**Protein composition of human blood plasma [1-309 of 927]**

Blood plasma from human donors, sampled before and after an unspecified intervention, was digested with trypsin without depletion of abundant proteins. It was then analysed by data-independent acquisition mass spectrometry. Here all samples are considered together as a general picture of the plasma proteome.

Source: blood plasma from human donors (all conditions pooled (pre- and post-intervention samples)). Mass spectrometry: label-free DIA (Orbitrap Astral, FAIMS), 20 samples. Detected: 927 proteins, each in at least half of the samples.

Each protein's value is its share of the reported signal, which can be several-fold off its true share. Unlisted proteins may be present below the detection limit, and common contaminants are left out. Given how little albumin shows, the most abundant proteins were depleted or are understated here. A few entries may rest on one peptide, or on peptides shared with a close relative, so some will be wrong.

1. ALB [P02768] — 13%
2. APOA1 [P02647] — 7.1%
3. TF [P02787] — 6.6%
4. IGHG3 [P01860] — 4.8%
5. ORM1 [P02763] — 3.7%
6. SERPINA1 [P01009] — 3.5%
7. C3 [P01024] — 3%
8. SERPINA3 [P01011] — 2.1%
9. IGHM [P01871] — 1.9%
10. A2M [P01023] — 1.9%
11. IGHA1 [P01876] — 1.6%
12. IGKC [P01834] — 1.4%
13. APOC3 [P02656] — 1.4%
14. HBB [P68871] — 1.3%
15. CLU [P10909] — 1.3%
16. HP [P00738] — 1.2%
17. ITIH2 [P19823] — 1.1%
18. AMBP [P02760] — 1.1%
19. HPX [P02790] — 1.1%
20. ORM2 [P19652] — 1%
21. IGLL5 [B9A064] — 1%
22. KNG1 [P01042] — 0.96%
23. APOA4 [P06727] — 0.94%
24. APOH [P02749] — 0.92%
25. AHSG [P02765] — 0.9%
26. CFB [P00751] — 0.83%
27. IGHG1 [P01857] — 0.83%
28. IGKV3-11 [P04433] — 0.82%
29. APOE [P02649] — 0.8%
30. IGLV1-51 [P01701] — 0.79%
31. IGKV3-15 [P01624] — 0.78%
32. ITIH4 [Q14624] — 0.78%
33. VTN [P04004] — 0.77%
34. SERPING1 [P05155] — 0.77%
35. CP [P00450] — 0.73%
36. PLG [P00747] — 0.71%
37. A1BG [P04217] — 0.71%
38. C4A [P0C0L4] — 0.7%
39. SERPINF2 [P08697] — 0.67%
40. CFH [P08603] — 0.66%
41. JCHAIN [P01591] — 0.66%
42. APOB [P04114] — 0.64%
43. IGHG2 [P01859] — 0.62%
44. C4BPA [P04003] — 0.61%
45. HRG [P04196] — 0.6%
46. PON1 [P27169] — 0.6%
47. F2 [P00734] — 0.53%
48. AFM [P43652] — 0.52%
49. SERPINC1 [P01008] — 0.52%
50. APOD [P05090] — 0.51%
51. AGT [P01019] — 0.5%
52. IGKV4-1 [P06312] — 0.47%
53. ITIH1 [P19827] — 0.46%
54. APOM [O95445] — 0.46%
55. GSN [P06396] — 0.43%
56. GC [P02774] — 0.42%
57. LUM [P51884] — 0.38%
58. LRG1 [P02750] — 0.36%
59. IGKV3-20 [P01619] — 0.33%
60. IGHA2 [P01877] — 0.33%
61. AZGP1 [P25311] — 0.31%
62. APOC2 [P02655] — 0.28%
63. C1S [P09871] — 0.26%
64. KLKB1 [P03952] — 0.26%
65. HBD [P02042] — 0.25%
66. C1R [P00736] — 0.25%
67. HBA1 [P69905] — 0.25%
68. IGHV5-51 [A0A0C4DH38] — 0.23%
69. C1QC [P02747] — 0.23%
70. FN1 [P02751] — 0.23%
71. SAA4 [P35542] — 0.23%
72. C5 [P01031] — 0.23%
73. C9 [P02748] — 0.22%
74. CFI [P05156] — 0.22%
75. APOA2 [P02652] — 0.2%
76. SAA1 [P0DJI8] — 0.19%
77. CPN2 [P22792] — 0.19%
78. CD5L [O43866] — 0.19%
79. IGHV3-33 [P01772] — 0.19%
80. APOL1 [O14791] — 0.18%
81. C8A [P07357] — 0.18%
82. GPX3 [P22352] — 0.18%
83. PGLYRP2 [Q96PD5] — 0.18%
84. SERPINA7 [P05543] — 0.17%
85. SERPINF1 [P36955] — 0.17%
86. SERPINA6 [P08185] — 0.17%
87. C4B [P0C0L5] — 0.17%
88. C6 [P13671] — 0.16%
89. SERPIND1 [P05546] — 0.16%
90. C7 [P10643] — 0.16%
91. PROS1 [P07225] — 0.15%
92. HPR [P00739] — 0.14%
93. ITIH3 [Q06033] — 0.14%
94. C8G [P07360] — 0.13%
95. CLEC3B [P05452] — 0.13%
96. C8B [P07358] — 0.12%
97. IGHV3-7 [P01780] — 0.1%
98. CPN1 [P15169] — 0.1%
99. IGHV3-43D [P0DP04] — 0.099%
100. IGHV3-49 [A0A0A0MS15] — 0.098%
101. IGLV3-19 [P01714] — 0.089%
102. CFHR1 [Q03591] — 0.089%
103. IGLV3-10 [A0A075B6K4] — 0.088%
104. IGKV1D-33/IGKV1-33 [P01593] — 0.084%
105. LPA [P08519] — 0.08%
106. C4BPB [P20851] — 0.074%
107. SERPINA4 [P29622] — 0.073%
108. iRT-Kit_WR_fusion — 0.072%
109. ACTB [P60709] — 0.071%
110. CRP [P02741] — 0.07%
111. PLXND1 [Q9Y4D7] — 0.07%
112. IGLV3-9 [A0A075B6K5] — 0.069%
113. IGKJ1 [A0A0A0MT89] — 0.068%
114. IGLV3-1 [P01715] — 0.066%
115. C1QB [P02746] — 0.066%
116. SELENOP [P49908] — 0.065%
117. ATRN [O75882] — 0.064%
118. PF4 [P02776] — 0.063%
119. FETUB [Q9UGM5] — 0.063%
120. LBP [P18428] — 0.062%
121. IGFALS [P35858] — 0.06%
122. MEFV [O15553] — 0.059%
123. FBLN1 [P23142] — 0.059%
124. IGHV4-39 [P01824] — 0.057%
125. IGLV6-57 [P01721] — 0.055%
126. IGHG4 [P01861] — 0.054%
127. SHBG [P04278] — 0.052%
128. C2 [P06681] — 0.051%
129. LCAT [P04180] — 0.049%
130. CTTNBP2 [Q8WZ74] — 0.047%
131. F13B [P05160] — 0.047%
132. F12 [P00748] — 0.046%
133. IGKV3D-15 [A0A087WSY6] — 0.046%
134. F10 [P00742] — 0.045%
135. APOC1 [P02654] — 0.045%
136. GPLD1 [P80108] — 0.045%
137. IGLV3-25 [P01717] — 0.044%
138. IGLV7-43 [P04211] — 0.044%
139. THBS1 [P07996] — 0.044%
140. IGHV3-15 [A0A0B4J1V0] — 0.044%
141. IGLV8-61 [A0A075B6I0] — 0.043%
142. F9 [P00740] — 0.042%
143. APCS [P02743] — 0.041%
144. PPBP [P02775] — 0.04%
145. RBP4 [P02753] — 0.038%
146. APOF [Q13790] — 0.037%
147. BTD [P43251] — 0.037%
148. IGKV1-17 [P01599] — 0.036%
149. SERPINA10 [Q9UK55] — 0.035%
150. IGKV2-28/IGKV2D-28 [A0A075B6P5] — 0.035%
151. TTR [P02766] — 0.035%
152. IGKV1-16 [P04430] — 0.034%
153. SAA2 [P0DJI9] — 0.034%
154. IGHV3-30/IGHV3-30-5 [P01768] — 0.034%
155. CPB2 [Q96IY4] — 0.033%
156. F5 [P12259] — 0.032%
157. IGKV1-39/IGKV1D-39 [P01597] — 0.031%
158. PLTP [P55058] — 0.03%
159. CFP [P27918] — 0.03%
160. IGKV1-27 [A0A075B6S5] — 0.029%
161. IGLV2-18 [A0A075B6J9] — 0.028%
162. ECM1 [Q16610] — 0.027%
163. TGFBI [Q15582] — 0.025%
164. IGKV2-29 [A2NJV5] — 0.024%
165. CD14 [P08571] — 0.024%
166. CST3 [P01034] — 0.024%
167. IGLV9-49 [A0A0B4J1Y8] — 0.024%
168. HABP2 [Q14520] — 0.023%
169. FGA [P02671] — 0.023%
170. LGALS3BP [Q08380] — 0.022%
171. MASP1 [P48740] — 0.022%
172. FGB [P02675] — 0.021%
173. CD44 [P16070] — 0.021%
174. F11 [P03951] — 0.02%
175. IGLV5-45 [A0A087WSX0] — 0.02%
176. VWF [P04275] — 0.02%
177. IGKV1-8 [A0A0C4DH67] — 0.02%
178. PIGR [P01833] — 0.02%
179. MBL2 [P11226] — 0.019%
180. QSOX1 [O00391] — 0.019%
181. BCHE [P06276] — 0.018%
182. C1QA [P02745] — 0.018%
183. LYZ [P61626] — 0.018%
184. LEKR1 [Q6ZMV7] — 0.018%
185. IGLV3-16 [A0A075B6K0] — 0.018%
186. IGHV3-72 [A0A0B4J1Y9] — 0.018%
187. MST1 [P26927] — 0.018%
188. FCN3 [O75636] — 0.017%
189. IGKV2D-29 [A0A075B6S2] — 0.017%, seen in 19 of 20
190. IGHV3-64D [A0A0J9YX35] — 0.017%
191. RPL11 [P62913] — 0.017%
192. IGKV1D-13/IGKV1-13 [A0A0B4J2D9] — 0.017%
193. C1RL [Q9NZP8] — 0.016%
194. SELL [P14151] — 0.016%
195. IGKV1-12/IGKV1D-12 [A0A0C4DH73] — 0.016%
196. UVSSA [Q2YD98] — 0.016%
197. IGF2 [P01344] — 0.016%
198. IGLV3-21 [P80748] — 0.016%
199. IGLV5-37 [A0A075B6J1] — 0.015%
200. IGLV5-39 [A0A0G2JS06] — 0.015%
201. LCP1 [P13796] — 0.015%
202. SERPINA5 [P05154] — 0.015%
203. CAMK2B/CAMK2G/CAMK2D [Q13554] — 0.015%
204. LDHB [P07195] — 0.015%
205. CDH5 [P33151] — 0.015%
206. IGHV1-18 [A0A0C4DH31] — 0.014%
207. IGKV1-5 [P01602] — 0.014%
208. CA1 [P00915] — 0.014%
209. COL1A1 [P02452] — 0.014%
210. MASP2 [O00187] — 0.014%
211. IGHV1-8 [P0DP01] — 0.013%
212. FGG [P02679] — 0.013%
213. IGHV1-46 [P01743] — 0.013%
214. APOC4 [P55056] — 0.013%
215. ALDOA [P04075] — 0.012%
216. APMAP [Q9HDC9] — 0.012%
217. IGHD [P01880] — 0.012%
218. IGLV7-46 [A0A075B6I9] — 0.012%
219. HGFAC [Q04756] — 0.012%
220. IGHV3-9 [P01782] — 0.011%, seen in 18 of 20
221. ZNF806 [P0C7X5] — 0.011%
222. SACS [Q9NZJ4] — 0.011%
223. IGHV1-69 [P01742] — 0.011%
224. IGHV1-69-2 [A0A0G2JMI3] — 0.011%
225. CRTAC1 [Q9NQ79] — 0.011%
226. LDHA [P00338] — 0.01%
227. PRG4 [Q92954] — 0.01%
228. SPARC [P09486] — 0.01%
229. CNDP1 [Q96KN2] — 0.01%
230. POSTN [Q15063] — 0.01%
231. FCGBP [Q9Y6R7] — 0.01%
232. PKM [P14618] — 0.01%
233. GXYLT1 [Q4G148] — 0.01%
234. IGHV3-74 [A0A0B4J1X5] — 0.0099%
235. SPP1 [P10451] — 0.0098%
236. MAN1A1 [P33908] — 0.0096%
237. CFHR5 [Q9BXR6] — 0.0093%
238. IGHV1-69D [A0A0B4J2H0] — 0.0093%
239. SPP2 [Q13103] — 0.0093%
240. ICAM2 [P13598] — 0.0092%
241. HSPA5 [P11021] — 0.009%
242. VCAM1 [P19320] — 0.0089%
243. PZP [P20742] — 0.0089%
244. PON3 [Q15166] — 0.0088%
245. VASN [Q6EMK4] — 0.0088%
246. IGKV1D-16 [P01601] — 0.0088%
247. CRISP3 [P54108] — 0.0088%
248. IGHV3-48 [P01763] — 0.0086%
249. TNXB [P22105] — 0.0086%
250. GP1BA [P07359] — 0.0084%
251. TDRD9 [Q8NDG6] — 0.0083%
252. PROC [P04070] — 0.0083%
253. FCN2 [Q15485] — 0.008%
254. COLEC11 [Q9BWP8] — 0.0079%
255. TMSB4X [P62328] — 0.0079%
256. EFEMP1 [Q12805] — 0.0079%
257. CFHR2 [P36980] — 0.0077%
258. CAT [P04040] — 0.0077%
259. CFD [P00746] — 0.0077%
260. PROZ [P22891] — 0.0077%
261. F13A1 [P00488] — 0.0076%
262. GAPDH [P04406] — 0.0076%
263. IGFBP2 [P18065] — 0.0075%
264. PTPRJ [Q12913] — 0.0074%
265. OMD [Q99983] — 0.0072%
266. COL6A3 [P12111] — 0.0072%
267. IL1RAP [Q9NPH3] — 0.0072%
268. CFHR3 [Q02985] — 0.0072%
269. IGHV1-3 [A0A0C4DH29] — 0.0071%
270. IGHV3-73 [A0A0B4J1V6] — 0.0071%
271. ENPP2 [Q13822] — 0.0071%
272. MMP2 [P08253] — 0.007%
273. CDH13 [P55290] — 0.007%
274. PCYOX1 [Q9UHG3] — 0.007%
275. IGHV3-21 [A0A0B4J1V1] — 0.0068%
276. PCOLCE [Q15113] — 0.0067%
277. PFN1 [P07737] — 0.0067%
278. MMRN1 [Q13201] — 0.0067%
279. CETP [P11597] — 0.0067%
280. PI16 [Q6UXB8] — 0.0065%
281. COLEC10 [Q9Y6Z7] — 0.0065%
282. SRGN [P10124] — 0.0065%
283. GP5 [P40197] — 0.0065%
284. NID1 [P14543] — 0.0064%
285. IGHV2-5 [P01817] — 0.0064%
286. THBS4 [P35443] — 0.0063%
287. ENO1 [P06733] — 0.0063%
288. AOC3 [Q16853] — 0.0063%
289. LYVE1 [Q9Y5Y7] — 0.0062%
290. TIMP1 [P01033] — 0.0061%
291. IGHV3-53 [P01767] — 0.0061%
292. IGKV2-40/IGKV2D-40 [A0A087WW87] — 0.0061%
293. BPGM [P07738] — 0.006%
294. PRDX2 [P32119] — 0.006%
295. IGLV1-40 [P01703] — 0.0058%
296. HSPG2 [P98160] — 0.0058%
297. TNC [P24821] — 0.0057%
298. IGLC7 [A0M8Q6] — 0.0057%
299. RBM45 [Q8IUH3] — 0.0056%, seen in 17 of 20
300. NCAM1 [P13591] — 0.0054%
301. TREML1 [Q86YW5] — 0.0053%
302. PTGDS [P41222] — 0.0052%
303. BST1 [Q10588] — 0.0052%
304. SPTBN5 [Q9NRC6] — 0.0052%
305. NRP1 [O14786] — 0.0051%
306. PF4V1 [P10720] — 0.0051%, seen in 19 of 20
307. ADIPOQ [Q15848] — 0.005%
308. CKM [P06732] — 0.005%
309. HBG2 [P69892] — 0.005%, seen in 17 of 20

Albumin, apolipoprotein A-I, transferrin, immunoglobulins, complement C3 and protease inhibitors such as alpha-1-antitrypsin lead the list, as expected for undepleted plasma, where a few secreted liver and immune proteins dominate. Hemoglobin beta ranks among the more abundant entries, pointing to some red cell lysis during sample handling. Intracellular and platelet proteins such as filamin-A and fermitin family homolog 3 appear only at trace levels. Values are each protein's share of the total measured intensity, not absolute amounts. Because samples were taken before and after the intervention, the 20 samples likely include repeat samples from the same donors rather than 20 independent individuals.